== Streptomyces coelicolor SCO4252, Phage tail protein ==

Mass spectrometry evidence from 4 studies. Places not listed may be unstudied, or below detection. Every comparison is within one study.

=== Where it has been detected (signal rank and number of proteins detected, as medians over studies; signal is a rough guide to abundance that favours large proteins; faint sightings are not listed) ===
  cultured cells: no. 560 of 1900 (4 studies, 77 to 1100)

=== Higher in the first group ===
  strain 2H1I vs wild type, in Streptomyces coelicolor colonies grown on SFM agar: 5.7x (n=3)
  strain 8H1B vs wild type, in Streptomyces coelicolor colonies grown on SFM agar: 1.8x (n=3)
  strain 9H1A vs wild type, in Streptomyces coelicolor colonies grown on SFM agar: 5.1x (n=3)
  strain 9H1B vs wild type, in Streptomyces coelicolor colonies grown on SFM agar: 1.9x (n=3)

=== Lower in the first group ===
  M1152 vs M145 at 33 h after inoculation, in mycelium of Streptomyces coelicolor M1152 from batch fermentations vs mycelium of Streptomyces coelicolor M145 from batch fermentations: 2.2x (n=3)
  atrA overexpression vs empty vector, both in scbA deletion strain, 27 h, in Streptomyces coelicolor A3(2) scbA deletion strains grown on solid 79NG medium: 2x (n=3)